Slc16a1 (Monocarboxylate transporter 1), Rattus norvegicus

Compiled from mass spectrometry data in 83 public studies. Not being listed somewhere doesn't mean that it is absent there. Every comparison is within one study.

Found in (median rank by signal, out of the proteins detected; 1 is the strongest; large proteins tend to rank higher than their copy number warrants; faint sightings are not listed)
• blood  rank 19 of 1400 (1 study)
• cultured neuronal cells  rank 160 of 6300 (1 study)
• left ventricle  rank 500 of 5400 (1 study)
• R28 cells  rank 460 of 4200 (1 study)
• heart primordium  rank 660 of 7200 (1 study)
• retina  rank 210 of 690 (1 study)
• trigeminal ganglion  rank 560 of 4800 (1 study)
• Sertoli cells  rank 610 of 4400 (1 study)
• right ventricle  rank 690 of 5300 (1 study)
• spinal cord  rank 720 of 5500 (4 studies, 340 to 1500)
• heart left ventricle  rank 570 of 3300 (4 studies, 460 to 690)
• cardiomyocyte-neuron co-culture  rank 540 of 2500 (1 study)
• atrial cardiomyocytes  rank 750 of 4400 (1 study)
• heart ventricle  rank 550 of 2100 (1 study)
• primitive heart tube  rank 1100 of 7100 (1 study)
• primary hepatocytes  rank 680 of 2200 (1 study)
• kidney tubules  rank 1200 of 5900 (1 study)
• glomerulus  rank 1200 of 6200 (1 study)
• heart  rank 750 of 2100 (14 studies, middle half 550 to 1000)
• cardiomyocytes  rank 1100 of 3500 (4 studies, 520 to 1900)
• spermatocytes  rank 1200 of 4300 (1 study)
• liver  rank 1200 of 3300 (11 studies, middle half 1000 to 1700)
• lateral septum  rank 1300 of 3800 (1 study)
• bone marrow mesenchymal stromal cells  rank 1800 of 7300 (1 study)
• right atrium  rank 1600 of 5700 (1 study)
• left atrium  rank 1600 of 5600 (1 study)
• PC12 cells  rank 1400 of 3600 (1 study)
• spermatids  rank 1500 of 4200 (1 study)
• NR8383 cells  rank 2000 of 6000 (1 study)
• cerebral cortex  rank 1700 of 3900 (1 study)
• brain  rank 1500 of 3200 (5 studies, 1100 to 1900)
• cochlea  rank 1200 of 2000 (1 study)
• medial prefrontal cortex  rank 1900 of 4500 (1 study)
• cerebellar white matter  rank 2000 of 4900 (1 study)
• testis  rank 1600 of 3000 (4 studies, 1300 to 2700)
• hippocampus  rank 2100 of 4800 (7 studies, 1800 to 3900)
• kidney  rank 1700 of 2900 (5 studies, 1200 to 2700)
• frontal cortex  rank 2600 of 6700 (1 study)
• cerebellum molecular layer  rank 2500 of 5100 (1 study)
• medial amygdala  rank 2400 of 4500 (1 study)
• thymus  rank 2300 of 3800 (1 study)
• cortical neurons  rank 2600 of 4700 (1 study)
• neurointermediate lobe of pituitary  rank 3900 of 7400 (2 studies, 3700 to 4000)
• lung  rank 4400 of 7600 (2 studies, 3300 to 5500)
• INS-1E cells  rank 7000 of 10000 (1 study)

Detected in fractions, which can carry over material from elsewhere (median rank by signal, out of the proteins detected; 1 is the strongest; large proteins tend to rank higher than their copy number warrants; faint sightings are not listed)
• cultured neuronal cells, culture medium  rank 300 of 2900 (1 study)
• PC12 cells, culture medium  rank 290 of 1600 (2 studies, 250 to 330)
• cardiomyocytes, membranes and myofilaments  rank 380 of 1500 (1 study)
• right ventricle, mitochondria  rank 560 of 2500 (1 study)
• L6 myoblasts, membranes  rank 900 of 6200 (1 study)
• liver, microsomes  rank 1500 of 5400 (1 study)

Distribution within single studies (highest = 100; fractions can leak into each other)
• left ventricle 100, right ventricle 66, right atrium 22, left atrium 16
• angiotumoroids 100, microvascular fragment spheroids 98, tumor cell spheroids 20

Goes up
• angiotumoroid (tumor cells plus microvascular fragments) vs tumor cell spheroid — angiotumoroids of primary rat breast tumor cells co-cultured with adipose-derived microvascular fragments in low-attachment culture vs spheroids of primary rat breast tumor cells grown in low-attachment culture — 4.6× (n=4)
• NHE6 knockout vs wild type — hippocampus of young (1.5-month-old) male rats — 1.3× (n=7)
• NHE6 knockout vs wild type — hippocampus of 8.5-month-old male rats — 1.8× (n=7)
• 7-day myotubes vs undifferentiated myoblasts — membrane-enriched fraction of rat L6 myoblast cell line differentiated into myotubes — 1.4× (n=3)
• 3 h after oleic acid vs before treatment — lung tissue of rats — 1.6× (n=3)

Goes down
• Tbx18 transduction vs GFP transduction — neonatal rat ventricular myocytes in culture — 1.5× (n=5)

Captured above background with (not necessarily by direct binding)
• PDE2A2-mCherry pull-down vs mCherry alone — RFP-Trap pull-downs from neonatal rat ventricular myocytes — 4.1× (n=3)

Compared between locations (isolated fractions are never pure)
• cardiac fibroblasts vs cardiomyocytes — Rattus norvegicus — 6× lower (n=3)
• nucleus vs total lysate — Rattus norvegicus INS-1E cells — 3.2× higher (n=3)
• kidney vs lung — Rattus norvegicus — 5.6× higher (n=8, technical repeats)
• kidney vs liver — Rattus norvegicus — 1.7× higher (n=3)
• left atrium vs left ventricle — heart tissue of rats — 6.1× lower (n=3)
• lung vs kidney — Rattus norvegicus — 1.6× lower (n=4)
• right atrium vs right ventricle — heart tissue of rats — 3× lower (n=3)
• skeletal muscle vs heart — Rattus norvegicus — 4× lower (n=8, technical repeats)

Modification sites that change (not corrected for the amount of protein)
• S210 phosphorylation (P53987): hyperosmotic stress vs untreated — differentiated rat L6 myotubes — 2.2× lower (n=3)